# Arabidopsis thaliana PCNA (Proliferating cellular nuclear antigen 1)

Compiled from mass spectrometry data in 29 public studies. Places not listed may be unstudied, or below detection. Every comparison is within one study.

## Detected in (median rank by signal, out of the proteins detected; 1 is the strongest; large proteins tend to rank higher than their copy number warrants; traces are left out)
- cell suspension culture; #450 of 4800 (1 study)
- cultured cells; #500 of 5100 (2 studies, 300 to 700)
- seed; #1000 of 7800 (1 study)
- root; #980 of 6600 (5 studies, 220 to 1000)
- rosette; #810 of 3800 (3 studies, 780 to 1000)
- shoot; #1200 of 5200 (4 studies, 870 to 1500)
- seedling; #1200 of 4400 (12 studies, middle half 1100 to 1400)
- embryo; #920 of 1900 (1 study)
- seedling (Arabidopsis thaliana with Actinacidiphila cocklensis); #1600 of 2400 (1 study)
- seedling (Arabidopsis thaliana with Actinacidiphila bryophytorum); #1600 of 2400 (1 study)
- whole plant; #2900 of 7700 (2 studies, 810 to 5100)
- mature pollen; #2400 of 3700 (1 study)

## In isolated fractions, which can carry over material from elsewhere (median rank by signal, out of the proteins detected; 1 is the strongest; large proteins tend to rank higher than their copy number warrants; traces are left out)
- cell suspension culture, soluble fraction; #170 of 6000 (1 study)

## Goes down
- Arabidopsis thaliana cell suspension cultures; light-grown vs dark-grown: 1.7-fold (n=4)

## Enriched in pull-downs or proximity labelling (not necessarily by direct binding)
- RFP-Trap pull-downs from buds of Arabidopsis thaliana; PCNA1-TagRFP pull-down vs Col-0 control pull-down: quantified only in PCNA1-TagRFP (n=2)